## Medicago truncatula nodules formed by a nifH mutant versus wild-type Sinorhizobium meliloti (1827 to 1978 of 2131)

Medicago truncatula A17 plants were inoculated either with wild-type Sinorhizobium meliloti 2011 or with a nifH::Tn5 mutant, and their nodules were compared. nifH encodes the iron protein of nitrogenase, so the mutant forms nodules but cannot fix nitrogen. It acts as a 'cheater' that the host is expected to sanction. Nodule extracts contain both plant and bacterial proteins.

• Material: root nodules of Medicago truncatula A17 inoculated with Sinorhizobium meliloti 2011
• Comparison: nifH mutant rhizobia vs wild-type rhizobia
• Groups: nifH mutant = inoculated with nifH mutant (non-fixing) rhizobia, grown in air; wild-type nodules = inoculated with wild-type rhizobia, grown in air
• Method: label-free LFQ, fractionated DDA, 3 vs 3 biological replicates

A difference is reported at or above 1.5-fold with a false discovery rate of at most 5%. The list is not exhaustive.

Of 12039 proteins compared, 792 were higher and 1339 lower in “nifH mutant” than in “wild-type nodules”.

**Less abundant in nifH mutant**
{"gene_or_accession": "ntrY", "description": "putative nitrogen regulation transmembrane protein", "matched_species": "Sinorhizobium meliloti", "fold_change": "1.6-fold", "replicates_agreeing": "3/3", "q": 0.007}
{"gene_or_accession": "ftsZ2", "description": "Cell division protein ftsz", "matched_species": "Sinorhizobium meliloti", "fold_change": "1.6-fold", "replicates_agreeing": "3/3", "q": 0.006}
{"gene_or_accession": "hslU", "description": "putative heat shock protein", "matched_species": "Sinorhizobium meliloti", "fold_change": "1.6-fold", "replicates_agreeing": "3/3", "q": 0.02}
{"gene_or_accession": "tag", "description": "putative DNA-3-methyladenine glycosylase I", "matched_species": "Sinorhizobium meliloti", "fold_change": "1.6-fold", "replicates_agreeing": "3/3", "q": 0.01}
{"gene_or_accession": "argH1", "description": "putative argininosuccinate lyase asal protein", "matched_species": "Sinorhizobium meliloti", "fold_change": "1.6-fold", "replicates_agreeing": "3/3", "q": 0.005}
{"gene_or_accession": "smc", "description": "Putative chromosome partition protein", "matched_species": "Sinorhizobium meliloti", "fold_change": "1.6-fold", "replicates_agreeing": "3/3", "q": 0.003}
{"gene_or_accession": "nerA", "description": "Putative glycerol trinitrate (GTN) reductase", "matched_species": "Sinorhizobium meliloti", "fold_change": "1.6-fold", "replicates_agreeing": "3/3", "q": 0.003}
{"gene_or_accession": 11427799, "description": "PLAT-plant-stress protein", "matched_species": "Medicago truncatula", "fold_change": "1.6-fold", "replicates_agreeing": "3/3", "q": 0.03}
{"gene_or_accession": "cysK1", "description": "putative cysteine synthase A (O-acetylserine sulfhydrylase A) protein", "matched_species": "Sinorhizobium meliloti", "fold_change": "1.6-fold", "replicates_agreeing": "3/3", "q": 0.006}
{"gene_or_accession": "ID:35965279", "description": "Putative L-fucose dehydrogenase (D-threo aldose 1-dehydrogenase)", "matched_species": "Sinorhizobium meliloti", "fold_change": "1.6-fold", "replicates_agreeing": "3/3", "q": 0.04}
{"gene_or_accession": "ID:35936407", "description": "putative UDP-glucose/GDP-mannose dehydrogenase", "matched_species": "Sinorhizobium meliloti", "fold_change": "1.6-fold", "replicates_agreeing": "3/3", "q": 0.004}
{"gene_or_accession": "tesB", "description": "putative acyl-CoA thioesterase II", "matched_species": "Sinorhizobium meliloti", "fold_change": "1.6-fold", "replicates_agreeing": "3/3", "q": 0.05}
{"gene_or_accession": 25498985, "description": "Adenylyl-sulfate kinase", "matched_species": "Medicago truncatula", "fold_change": "1.6-fold", "replicates_agreeing": "3/3", "q": 0.03}
{"gene_or_accession": "ID:35968389", "description": "Hypothetical protein", "matched_species": "Sinorhizobium meliloti", "fold_change": "1.6-fold", "replicates_agreeing": "3/3", "q": 0.01}
{"gene_or_accession": "MTR_0330s0020", "description": "Nodule Cysteine-Rich (NCR) secreted peptide", "matched_species": "Medicago truncatula", "fold_change": "1.6-fold", "replicates_agreeing": "3/3", "q": 0.04}
{"gene_or_accession": "rsmC", "description": "putative ribosomal RNA small subunit methyltransferase C", "matched_species": "Sinorhizobium meliloti", "fold_change": "1.6-fold", "replicates_agreeing": "3/3", "q": 0.02}
{"gene_or_accession": "tldD", "description": "Peptidase U62 family protein", "matched_species": "Sinorhizobium meliloti", "fold_change": "1.6-fold", "replicates_agreeing": "3/3", "q": 0.004}
{"gene_or_accession": "fixX", "description": "FixX ferredoxin-like protein", "matched_species": "Sinorhizobium meliloti", "fold_change": "1.6-fold", "replicates_agreeing": "3/3", "q": 0.04}
{"gene_or_accession": "ileS", "description": "putative isoleucyl-tRNA synthetase", "matched_species": "Sinorhizobium meliloti", "fold_change": "1.6-fold", "replicates_agreeing": "3/3", "q": 0.01}
{"gene_or_accession": 25480207, "description": "BAG family molecular chaperone regulator-like protein", "matched_species": "Medicago truncatula", "fold_change": "1.6-fold", "replicates_agreeing": "3/3", "q": 0.02}
{"gene_or_accession": 11438158, "description": "Methylthioribose-1-phosphate isomerase", "matched_species": "Medicago truncatula", "fold_change": "1.6-fold", "replicates_agreeing": "3/3", "q": 0.007}
{"gene_or_accession": "ID:35918344", "description": "Transcriptional regulator,GntR family", "matched_species": "Sinorhizobium meliloti", "fold_change": "1.6-fold", "replicates_agreeing": "3/3", "q": 0.04}
{"gene_or_accession": "ID:35966221", "description": "hypothetical protein", "matched_species": "Sinorhizobium meliloti", "fold_change": "1.6-fold", "replicates_agreeing": "3/3", "q": 0.02}
{"gene_or_accession": "rho", "description": "putative transcription termination factor Rho protein", "matched_species": "Sinorhizobium meliloti", "fold_change": "1.6-fold", "replicates_agreeing": "3/3", "q": 0.009}
{"gene_or_accession": "MTR_1g107435", "description": "DUF1168 family protein", "matched_species": "Medicago truncatula", "fold_change": "1.6-fold", "replicates_agreeing": "2/2", "q": 0.03}
{"gene_or_accession": "MTR_6g033405", "description": "Transmembrane protein, putative", "matched_species": "Medicago truncatula", "fold_change": "1.6-fold", "replicates_agreeing": "3/3", "q": 0.02}
{"gene_or_accession": "ID:35966386", "description": "putative transmembrane signal peptide protein", "matched_species": "Sinorhizobium meliloti", "fold_change": "1.6-fold", "replicates_agreeing": "3/3", "q": 0.01}
{"gene_or_accession": "aroF", "description": "putative phospho-2-dehydro-3-deoxyheptonate aldolase", "matched_species": "Sinorhizobium meliloti", "fold_change": "1.6-fold", "replicates_agreeing": "3/3", "q": 0.004}
{"gene_or_accession": 11425464, "description": "Homeodomain-like", "matched_species": "Medicago truncatula", "fold_change": "1.6-fold", "replicates_agreeing": "3/3", "q": 0.03}
{"gene_or_accession": "MTR_2g096010", "description": "p-loop nucleoside triphosphate hydrolase superfamily protein", "matched_species": "Medicago truncatula", "fold_change": "1.6-fold", "replicates_agreeing": "3/3", "q": 0.007}
{"gene_or_accession": "ID:35936401", "description": "Hypothetical protein", "matched_species": "Sinorhizobium meliloti", "fold_change": "1.6-fold", "replicates_agreeing": "3/3", "q": 0.03}
{"gene_or_accession": "ID:35934956", "description": "Putative response regulator", "matched_species": "Sinorhizobium meliloti", "fold_change": "1.6-fold", "replicates_agreeing": "3/3", "q": 0.02}
{"gene_or_accession": "trkA", "description": "putative TRK system potassium uptake protein", "matched_species": "Sinorhizobium meliloti", "fold_change": "1.6-fold", "replicates_agreeing": "3/3", "q": 0.01}
{"gene_or_accession": "ID:35968900", "description": "Hypothetical protein signal peptide", "matched_species": "Sinorhizobium meliloti", "fold_change": "1.6-fold", "replicates_agreeing": "3/3", "q": 0.005}
{"gene_or_accession": 25482660, "description": "Gibberellin 2-beta-dioxygenase", "matched_species": "Medicago truncatula", "fold_change": "1.6-fold", "replicates_agreeing": "3/3", "q": 0.04}
{"gene_or_accession": "ID:35935837", "description": "Hypothetical protein", "matched_species": "Sinorhizobium meliloti", "fold_change": "1.6-fold", "replicates_agreeing": "3/3", "q": 0.01}
{"gene_or_accession": "pldB", "description": "putative lysophospholipase L2 protein", "matched_species": "Sinorhizobium meliloti", "fold_change": "1.6-fold", "replicates_agreeing": "3/3", "q": 0.03}
{"gene_or_accession": "ID:35966530", "description": "Hypothetical protein", "matched_species": "Sinorhizobium meliloti", "fold_change": "1.6-fold", "replicates_agreeing": "2/2", "q": 0.04}
{"gene_or_accession": "ID:35965471", "description": "Putative methylated-DNA--protein-cysteine methyltransferase transcription regulator", "matched_species": "Sinorhizobium meliloti", "fold_change": "1.6-fold", "replicates_agreeing": "3/3", "q": 0.03}
{"gene_or_accession": "asnO", "description": "Asparagine synthase", "matched_species": "Sinorhizobium meliloti", "fold_change": "1.6-fold", "replicates_agreeing": "3/3", "q": 0.01}
{"gene_or_accession": 25489040, "description": "Calcium-binding EF hand protein", "matched_species": "Medicago truncatula", "fold_change": "1.6-fold", "replicates_agreeing": "3/3", "q": 0.005}
{"gene_or_accession": "cobE", "description": "putative cobalamin biosynthesis protein", "matched_species": "Sinorhizobium meliloti", "fold_change": "1.6-fold", "replicates_agreeing": "3/3", "q": 0.04}
{"gene_or_accession": 11428801, "description": "Cytochrome b5-like heme/steroid-binding domain protein", "matched_species": "Medicago truncatula", "fold_change": "1.6-fold", "replicates_agreeing": "3/3", "q": 0.02}
{"gene_or_accession": "ID:35973373", "description": "Putative transposase", "matched_species": "Sinorhizobium meliloti", "fold_change": "1.6-fold", "replicates_agreeing": "3/3", "q": 0.01}
{"gene_or_accession": "ID:35917517", "description": "decarboxylase (lysine,ornithine,arginine)", "matched_species": "Sinorhizobium meliloti", "fold_change": "1.6-fold", "replicates_agreeing": "3/3", "q": 0.007}
{"gene_or_accession": "ID:35936443", "description": "hypothetical protein", "matched_species": "Sinorhizobium meliloti", "fold_change": "1.6-fold", "replicates_agreeing": "3/3", "q": 0.02}
{"gene_or_accession": "idnO1", "description": "IdnO1 gluconate 5-dehydrogenase", "matched_species": "Sinorhizobium meliloti", "fold_change": "1.6-fold", "replicates_agreeing": "3/3", "q": 0.04}
{"gene_or_accession": "cysA2", "description": "Sulfate-transporting ATPase", "matched_species": "Sinorhizobium meliloti", "fold_change": "1.6-fold", "replicates_agreeing": "3/3", "q": 0.02}
{"gene_or_accession": 11443629, "description": "Cell growth defect factor-like protein", "matched_species": "Medicago truncatula", "fold_change": "1.6-fold", "replicates_agreeing": "3/3", "q": 0.01}
{"gene_or_accession": "infB", "description": "putative translation initiation factor IF-2 protein", "matched_species": "Sinorhizobium meliloti", "fold_change": "1.6-fold", "replicates_agreeing": "3/3", "q": 0.004}
{"gene_or_accession": "lpsB", "description": "Lipopolysaccharide core biosynthesis mannosyltransferase", "matched_species": "Sinorhizobium meliloti", "fold_change": "1.6-fold", "replicates_agreeing": "3/3", "q": 0.02}
{"gene_or_accession": "murA", "description": "putative UDP-N-acetylglucosamine 1-carboxyvinyltransferase", "matched_species": "Sinorhizobium meliloti", "fold_change": "1.6-fold", "replicates_agreeing": "3/3", "q": 0.008}
{"gene_or_accession": "G7JUT0", "description": "UDP-glucuronic acid decarboxylase", "matched_species": "Medicago truncatula", "fold_change": "1.6-fold", "replicates_agreeing": "3/3", "q": 0.009}
{"gene_or_accession": "ID:35966422", "description": "putative pirin-related protein", "matched_species": "Sinorhizobium meliloti", "fold_change": "1.6-fold", "replicates_agreeing": "3/3", "q": 0.009}
{"gene_or_accession": 11445852, "description": "Translation machinery-associated protein 22", "matched_species": "Medicago truncatula", "fold_change": "1.6-fold", "replicates_agreeing": "3/3", "q": 0.01}
{"gene_or_accession": "ID:35965800", "description": "putative small heat shock protein", "matched_species": "Sinorhizobium meliloti", "fold_change": "1.6-fold", "replicates_agreeing": "3/3", "q": 0.02}
{"gene_or_accession": "ID:35965664", "description": "hypothetical protein", "matched_species": "Sinorhizobium meliloti", "fold_change": "1.6-fold", "replicates_agreeing": "3/3", "q": 0.006}
{"gene_or_accession": "G7K6R8", "description": "Ubiquinol oxidase", "matched_species": "Medicago truncatula", "fold_change": "1.6-fold", "replicates_agreeing": "3/3", "q": 0.008}
{"gene_or_accession": "ID:35918673", "description": "hypothetical protein", "matched_species": "Sinorhizobium meliloti", "fold_change": "1.6-fold", "replicates_agreeing": "3/3", "q": 0.03}
{"gene_or_accession": "ID:35936515", "description": "Putative ABC transporter", "matched_species": "Sinorhizobium meliloti", "fold_change": "1.6-fold", "replicates_agreeing": "3/3", "q": 0.03}
{"gene_or_accession": "ID:35968889", "description": "hypothetical protein", "matched_species": "Sinorhizobium meliloti", "fold_change": "1.6-fold", "replicates_agreeing": "3/3", "q": 0.05}
{"gene_or_accession": "ID:35967666", "description": "hypothetical protein", "matched_species": "Sinorhizobium meliloti", "fold_change": "1.6-fold", "replicates_agreeing": "3/3", "q": 0.02}
{"gene_or_accession": 25479868, "description": "Eukaryotic aspartyl protease family protein", "matched_species": "Medicago truncatula", "fold_change": "1.6-fold", "replicates_agreeing": "3/3", "q": 0.008}
{"gene_or_accession": "rnd1", "description": "putative ribonuclease D", "matched_species": "Sinorhizobium meliloti", "fold_change": "1.6-fold", "replicates_agreeing": "3/3", "q": 0.02}
{"gene_or_accession": "ID:35969221", "description": "Putative glycerol-3-phosphate and glycerol ABC transporter,periplasmic solute-binding component", "matched_species": "Sinorhizobium meliloti", "fold_change": "1.6-fold", "replicates_agreeing": "3/3", "q": 0.03}
{"gene_or_accession": "ID:35966225", "description": "putative FAD-linked oxidoreductase", "matched_species": "Sinorhizobium meliloti", "fold_change": "1.6-fold", "replicates_agreeing": "3/3", "q": 0.03}
{"gene_or_accession": "MTR_3g096900", "description": "Beta-galactosidase", "matched_species": "Medicago truncatula", "fold_change": "1.6-fold", "replicates_agreeing": "3/3", "q": 0.01}
{"gene_or_accession": "ID:35935086", "description": "hypothetical protein", "matched_species": "Sinorhizobium meliloti", "fold_change": "1.6-fold", "replicates_agreeing": "3/3", "q": 0.007}
{"gene_or_accession": "ID:35935363", "description": "Putative transcriptional regulator", "matched_species": "Sinorhizobium meliloti", "fold_change": "1.6-fold", "replicates_agreeing": "3/3", "q": 0.03}
{"gene_or_accession": 11415575, "description": "Elongator complex protein", "matched_species": "Medicago truncatula", "fold_change": "1.6-fold", "replicates_agreeing": "3/3", "q": 0.02}
{"gene_or_accession": "alaS", "description": "Alanyl-tRNA ligase", "matched_species": "Sinorhizobium meliloti", "fold_change": "1.6-fold", "replicates_agreeing": "3/3", "q": 0.003}
{"gene_or_accession": "groEL4", "description": "60 KD chaperonin B (GroEL) protein", "matched_species": "Sinorhizobium meliloti", "fold_change": "1.6-fold", "replicates_agreeing": "3/3", "q": 0.006}
{"gene_or_accession": "rsmG", "description": "putative ribosomal RNA small subunit methyltransferase G", "matched_species": "Sinorhizobium meliloti", "fold_change": "1.6-fold", "replicates_agreeing": "3/3", "q": 0.04}
{"gene_or_accession": 11408999, "description": "Endoplasmic oxidoreductin protein", "matched_species": "Medicago truncatula", "fold_change": "1.6-fold", "replicates_agreeing": "3/3", "q": 0.003}
{"gene_or_accession": "deaD", "description": "Putative ATP-dependent RNA helicase", "matched_species": "Sinorhizobium meliloti", "fold_change": "1.6-fold", "replicates_agreeing": "3/3", "q": 0.005}
{"gene_or_accession": "xseA", "description": "Putative exodeoxyribonuclease 7 large subunit", "matched_species": "Sinorhizobium meliloti", "fold_change": "1.6-fold", "replicates_agreeing": "3/3", "q": 0.005}
{"gene_or_accession": "gpmB", "description": "putative phosphoglycerate mutase", "matched_species": "Sinorhizobium meliloti", "fold_change": "1.6-fold", "replicates_agreeing": "3/3", "q": 0.01}
{"gene_or_accession": "ID:35967339", "description": "putative transmembrane protein", "matched_species": "Sinorhizobium meliloti", "fold_change": "1.6-fold", "replicates_agreeing": "3/3", "q": 0.03}
{"gene_or_accession": "gst4", "description": "Putative glutathione S-transferase", "matched_species": "Sinorhizobium meliloti", "fold_change": "1.6-fold", "replicates_agreeing": "3/3", "q": 0.01}
{"gene_or_accession": "pdxH", "description": "putative pyridoxamine 5-phosphate oxidase (PNP/PMP oxidase)", "matched_species": "Sinorhizobium meliloti", "fold_change": "1.6-fold", "replicates_agreeing": "3/3", "q": 0.01}
{"gene_or_accession": "ID:35968857", "description": "hypothetical protein", "matched_species": "Sinorhizobium meliloti", "fold_change": "1.6-fold", "replicates_agreeing": "3/3", "q": 0.02}
{"gene_or_accession": "nuoD1", "description": "putative NADH-quinone oxidoreductase subunit D 1", "matched_species": "Sinorhizobium meliloti", "fold_change": "1.6-fold", "replicates_agreeing": "3/3", "q": 0.009}
{"gene_or_accession": "ID:35968901", "description": "putative transmembrane protein", "matched_species": "Sinorhizobium meliloti", "fold_change": "1.6-fold", "replicates_agreeing": "3/3", "q": 0.01}
{"gene_or_accession": "dapF", "description": "putative diaminopimelate epimerase", "matched_species": "Sinorhizobium meliloti", "fold_change": "1.6-fold", "replicates_agreeing": "3/3", "q": 0.01}
{"gene_or_accession": "ispH", "description": "putative 4-hydroxy-3-methylbut-2-enyl diphosphate reductase", "matched_species": "Sinorhizobium meliloti", "fold_change": "1.6-fold", "replicates_agreeing": "3/3", "q": 0.007}
{"gene_or_accession": "ID:35936795", "description": "Putative 4-deoxy-L-threo-5-hexulose-uronate ketol-isomerase", "matched_species": "Sinorhizobium meliloti", "fold_change": "1.6-fold", "replicates_agreeing": "3/3", "q": 0.04}
{"gene_or_accession": "helO", "description": "ATP-dependent helicase", "matched_species": "Sinorhizobium meliloti", "fold_change": "1.6-fold", "replicates_agreeing": "3/3", "q": 0.03}
{"gene_or_accession": 25483117, "description": "Inosine triphosphate pyrophosphatase", "matched_species": "Medicago truncatula", "fold_change": "1.6-fold", "replicates_agreeing": "3/3", "q": 0.03}
{"gene_or_accession": "ID:35966763", "description": "putative,transmembrane protein", "matched_species": "Sinorhizobium meliloti", "fold_change": "1.6-fold", "replicates_agreeing": "3/3", "q": 0.02}
{"gene_or_accession": "ID:35936527", "description": "Putative sugar amine ABC transporter,periplasmic solute-binding protein", "matched_species": "Sinorhizobium meliloti", "fold_change": "1.6-fold", "replicates_agreeing": "3/3", "q": 0.007}
{"gene_or_accession": "ID:35965995", "description": "Aspartate aminotransferase", "matched_species": "Sinorhizobium meliloti", "fold_change": "1.6-fold", "replicates_agreeing": "3/3", "q": 0.02}
{"gene_or_accession": "rctA", "description": "Putative transcription regulator of the conjugative ability of the symbiotic plasmid", "matched_species": "Sinorhizobium meliloti", "fold_change": "1.6-fold", "replicates_agreeing": "3/3", "q": 0.05}
{"gene_or_accession": "argS", "description": "putative arginyl-tRNA synthetase (arginine--tRNA ligase)", "matched_species": "Sinorhizobium meliloti", "fold_change": "1.6-fold", "replicates_agreeing": "3/3", "q": 0.007}
{"gene_or_accession": "ID:35967169", "description": "Hypothetical protein", "matched_species": "Sinorhizobium meliloti", "fold_change": "1.6-fold", "replicates_agreeing": "3/3", "q": 0.03}
{"gene_or_accession": "G7JZ34", "description": "Ureide permease-like protein", "matched_species": "Medicago truncatula", "fold_change": "1.6-fold", "replicates_agreeing": "3/3", "q": 0.02}
{"gene_or_accession": "cobK", "description": "putative precorrin-6X reductase", "matched_species": "Sinorhizobium meliloti", "fold_change": "1.6-fold", "replicates_agreeing": "3/3", "q": 0.02}
{"gene_or_accession": "ID:35969051", "description": "putative transmembrane protein", "matched_species": "Sinorhizobium meliloti", "fold_change": "1.6-fold", "replicates_agreeing": "3/3", "q": 0.01}
{"gene_or_accession": "ID:35937954", "description": "Putative oxidoreductase,3-hydroxyisobutyrate dehydrogenase family", "matched_species": "Sinorhizobium meliloti", "fold_change": "1.6-fold", "replicates_agreeing": "3/3", "q": 0.05}
{"gene_or_accession": "ID:35968946", "description": "Putative low specificity L-threonine aldolase", "matched_species": "Sinorhizobium meliloti", "fold_change": "1.6-fold", "replicates_agreeing": "3/3", "q": 0.008}
{"gene_or_accession": "ID:35966746", "description": "putative oxidoreductase", "matched_species": "Sinorhizobium meliloti", "fold_change": "1.6-fold", "replicates_agreeing": "3/3", "q": 0.008}
{"gene_or_accession": "fusA1", "description": "putative elongation factor G", "matched_species": "Sinorhizobium meliloti", "fold_change": "1.6-fold", "replicates_agreeing": "3/3", "q": 0.005}
{"gene_or_accession": "ID:35967089", "description": "Putative S-formylglutathione hydrolase", "matched_species": "Sinorhizobium meliloti", "fold_change": "1.6-fold", "replicates_agreeing": "3/3", "q": 0.02}
{"gene_or_accession": "tufB", "description": "putative elongation factor TU protein", "matched_species": "Sinorhizobium meliloti", "fold_change": "1.6-fold", "replicates_agreeing": "3/3", "q": 0.003}
{"gene_or_accession": "nodL", "description": "NodL Nod factor acetyltransferase", "matched_species": "Sinorhizobium meliloti", "fold_change": "1.6-fold", "replicates_agreeing": "3/3", "q": 0.02}
{"gene_or_accession": "G7JKD9", "description": "Putative mitochondrial carrier protein", "matched_species": "Medicago truncatula", "fold_change": "1.6-fold", "replicates_agreeing": "3/3", "q": 0.03}
{"gene_or_accession": "pdxA2", "description": "4-hydroxythreonine-4-phosphate dehydrogenase 2,4-(phosphohydroxy)-L-threonine dehydrogenase 2,pyridoxal phosphate biosynthetic protein PdxA", "matched_species": "Sinorhizobium meliloti", "fold_change": "1.6-fold", "replicates_agreeing": "3/3", "q": 0.01}
{"gene_or_accession": 25492610, "description": "Putative [histone H3]-lysine-36 demethylase", "matched_species": "Medicago truncatula", "fold_change": "1.6-fold", "replicates_agreeing": "3/3", "q": 0.02}
{"gene_or_accession": "ID:35966618", "description": "hypothetical protein", "matched_species": "Sinorhizobium meliloti", "fold_change": "1.6-fold", "replicates_agreeing": "3/3", "q": 0.009}
{"gene_or_accession": "exbB", "description": "putative biopolymer transport transmembrane protein", "matched_species": "Sinorhizobium meliloti", "fold_change": "1.6-fold", "replicates_agreeing": "3/3", "q": 0.01}
{"gene_or_accession": 25489577, "description": "Formin-like protein", "matched_species": "Medicago truncatula", "fold_change": "1.6-fold", "replicates_agreeing": "3/3", "q": 0.04}
{"gene_or_accession": 11426304, "description": "Glutathione S-transferase", "matched_species": "Medicago truncatula", "fold_change": "1.6-fold", "replicates_agreeing": "3/3", "q": 0.04}
{"gene_or_accession": "ID:35966284", "description": "Hypothetical protein", "matched_species": "Sinorhizobium meliloti", "fold_change": "1.6-fold", "replicates_agreeing": "3/3", "q": 0.02}
{"gene_or_accession": "ID:35973445", "description": "hypothetical protein", "matched_species": "Sinorhizobium meliloti", "fold_change": "1.6-fold", "replicates_agreeing": "3/3", "q": 0.02}
{"gene_or_accession": "B7FJS9", "description": "Putative armadillo-like helical protein", "matched_species": "Medicago truncatula", "fold_change": "1.6-fold", "replicates_agreeing": "3/3", "q": 0.04}
{"gene_or_accession": "ID:35973339", "description": "Putative amino acid-binding periplasmic (signal peptide) ABC transporter", "matched_species": "Sinorhizobium meliloti", "fold_change": "1.6-fold", "replicates_agreeing": "3/3", "q": 0.02}
{"gene_or_accession": "rpiB", "description": "Putative ribose 5-phosphate isomerase B", "matched_species": "Sinorhizobium meliloti", "fold_change": "1.6-fold", "replicates_agreeing": "3/3", "q": 0.02}
{"gene_or_accession": "iunH", "description": "Inosine-uridine nucleoside N-ribohydrolase", "matched_species": "Sinorhizobium meliloti", "fold_change": "1.6-fold", "replicates_agreeing": "3/3", "q": 0.01}
{"gene_or_accession": "lolC", "description": "Putative lipoprotein-releasing system transmembrane protein", "matched_species": "Sinorhizobium meliloti", "fold_change": "1.6-fold", "replicates_agreeing": "3/3", "q": 0.02}
{"gene_or_accession": "nnrR", "description": "NnrR transcriptional regulator,likely involved in the regulation of nap,nir,and/or nor genes", "matched_species": "Sinorhizobium meliloti", "fold_change": "1.6-fold", "replicates_agreeing": "3/3", "q": 0.04}
{"gene_or_accession": "gcp", "description": "putative O-sialoglycoprotein endopeptidase", "matched_species": "Sinorhizobium meliloti", "fold_change": "1.6-fold", "replicates_agreeing": "3/3", "q": 0.03}
{"gene_or_accession": "actP2", "description": "Cu2+-exporting ATPase", "matched_species": "Sinorhizobium meliloti", "fold_change": "1.6-fold", "replicates_agreeing": "3/3", "q": 0.03}
{"gene_or_accession": "ID:35935050", "description": "Aldehyde dehydrogenase (NADP+)", "matched_species": "Sinorhizobium meliloti", "fold_change": "1.6-fold", "replicates_agreeing": "3/3", "q": 0.01}
{"gene_or_accession": "ID:35966426", "description": "hypothetical protein", "matched_species": "Sinorhizobium meliloti", "fold_change": "1.6-fold", "replicates_agreeing": "3/3", "q": 0.03}
{"gene_or_accession": "rpoE3", "description": "RNA polymerase sigma-E factor (sigma-24)", "matched_species": "Sinorhizobium meliloti", "fold_change": "1.6-fold", "replicates_agreeing": "3/3", "q": 0.02}
{"gene_or_accession": "hemN", "description": "HemN coproporphyrinogen III oxidase", "matched_species": "Sinorhizobium meliloti", "fold_change": "1.6-fold", "replicates_agreeing": "3/3", "q": 0.03}
{"gene_or_accession": "MTR_6g005030", "description": "30S ribosomal S17-like protein", "matched_species": "Medicago truncatula", "fold_change": "1.6-fold", "replicates_agreeing": "3/3", "q": 0.04}
{"gene_or_accession": "dnaX", "description": "Putative DNA polymerase III subunit TAU protein", "matched_species": "Sinorhizobium meliloti", "fold_change": "1.6-fold", "replicates_agreeing": "3/3", "q": 0.009}
{"gene_or_accession": "accA", "description": "putative acetyl-coenzyme A carboxylase carboxyl transferase subunit alpha protein", "matched_species": "Sinorhizobium meliloti", "fold_change": "1.6-fold", "replicates_agreeing": "3/3", "q": 0.007}
{"gene_or_accession": "CYCLOPS", "description": "Protein CYCLOPS", "matched_species": "Medicago truncatula", "fold_change": "1.6-fold", "replicates_agreeing": "3/3", "q": 0.03}
{"gene_or_accession": "ID:35968983", "description": "hypothetical protein", "matched_species": "Sinorhizobium meliloti", "fold_change": "1.6-fold", "replicates_agreeing": "3/3", "q": 0.02}
{"gene_or_accession": "proS", "description": "putative prolyl-tRNA synthetase", "matched_species": "Sinorhizobium meliloti", "fold_change": "1.6-fold", "replicates_agreeing": "3/3", "q": 0.004}
{"gene_or_accession": "G7K6Q5", "description": "ATP-dependent RNA helicase eIF4A-like protein, putative", "matched_species": "Medicago truncatula", "fold_change": "1.6-fold", "replicates_agreeing": "2/2", "q": 0.04}
{"gene_or_accession": 25499176, "description": "Uncharacterized protein", "matched_species": "Medicago truncatula", "fold_change": "1.6-fold", "replicates_agreeing": "3/3", "q": 0.03}
{"gene_or_accession": "ID:35968368", "description": "Hydrolase/peptidase", "matched_species": "Sinorhizobium meliloti", "fold_change": "1.6-fold", "replicates_agreeing": "3/3", "q": 0.01}
{"gene_or_accession": "ID:35936449", "description": "Putative amidohydrolase,similar to hippurate hydrolase", "matched_species": "Sinorhizobium meliloti", "fold_change": "1.6-fold", "replicates_agreeing": "3/3", "q": 0.02}
{"gene_or_accession": "ppiD", "description": "Putative peptidyl-prolyl cis-trans isomerase", "matched_species": "Sinorhizobium meliloti", "fold_change": "1.6-fold", "replicates_agreeing": "3/3", "q": 0.01}
{"gene_or_accession": "purB", "description": "Putative adenylosuccinate lyase", "matched_species": "Sinorhizobium meliloti", "fold_change": "1.6-fold", "replicates_agreeing": "3/3", "q": 0.01}
{"gene_or_accession": "degP3", "description": "Serine protease", "matched_species": "Sinorhizobium meliloti", "fold_change": "1.6-fold", "replicates_agreeing": "3/3", "q": 0.006}
{"gene_or_accession": "G7K4M4", "description": "Putative plant transposon protein domain-containing protein", "matched_species": "Medicago truncatula", "fold_change": "1.6-fold", "replicates_agreeing": "3/3", "q": 0.02}
{"gene_or_accession": 11433129, "description": "Putative ureide permease", "matched_species": "Medicago truncatula", "fold_change": "1.6-fold", "replicates_agreeing": "3/3", "q": 0.03}
{"gene_or_accession": "sufD", "description": "UPF0051 family protein", "matched_species": "Sinorhizobium meliloti", "fold_change": "1.6-fold", "replicates_agreeing": "3/3", "q": 0.008}
{"gene_or_accession": "ID:35966888", "description": "Putative O-acetylhomoserine sulfhydrylase", "matched_species": "Sinorhizobium meliloti", "fold_change": "1.6-fold", "replicates_agreeing": "3/3", "q": 0.02}
{"gene_or_accession": "ID:35937958", "description": "hypothetical protein", "matched_species": "Sinorhizobium meliloti", "fold_change": "1.6-fold", "replicates_agreeing": "3/3", "q": 0.05}
{"gene_or_accession": "rplA", "description": "putative 50S ribosomal protein L1", "matched_species": "Sinorhizobium meliloti", "fold_change": "1.6-fold", "replicates_agreeing": "3/3", "q": 0.02}
{"gene_or_accession": "clpP2", "description": "CLP protease proteolytic subunit", "matched_species": "Sinorhizobium meliloti", "fold_change": "1.6-fold", "replicates_agreeing": "3/3", "q": 0.005}
{"gene_or_accession": "MTR_4g056360", "description": "Legume lectin beta domain protein", "matched_species": "Medicago truncatula", "fold_change": "1.6-fold", "replicates_agreeing": "3/3", "q": 0.008}
{"gene_or_accession": 25498582, "description": "Glycoprotein family protein", "matched_species": "Medicago truncatula", "fold_change": "1.6-fold", "replicates_agreeing": "3/3", "q": 0.03}
{"gene_or_accession": "rplX", "description": "putative 50S ribosomal protein L24", "matched_species": "Sinorhizobium meliloti", "fold_change": "1.6-fold", "replicates_agreeing": "3/3", "q": 0.05}
{"gene_or_accession": "MTR_7g088470", "description": "Alpha-L-arabinofuranosidase-like protein", "matched_species": "Medicago truncatula", "fold_change": "1.6-fold", "replicates_agreeing": "3/3", "q": 0.02}
{"gene_or_accession": 11406608, "description": "Leghemoglobin Lb120-1", "matched_species": "Medicago truncatula", "fold_change": "1.6-fold", "replicates_agreeing": "3/3", "q": 0.008}
{"gene_or_accession": "ID:35934704", "description": "Putative transcriptional regulator", "matched_species": "Sinorhizobium meliloti", "fold_change": "1.6-fold", "replicates_agreeing": "3/3", "q": 0.05}
{"gene_or_accession": "ID:35966467", "description": "Diguanylate cyclase/phosphodiesterase", "matched_species": "Sinorhizobium meliloti", "fold_change": "1.6-fold", "replicates_agreeing": "3/3", "q": 0.008}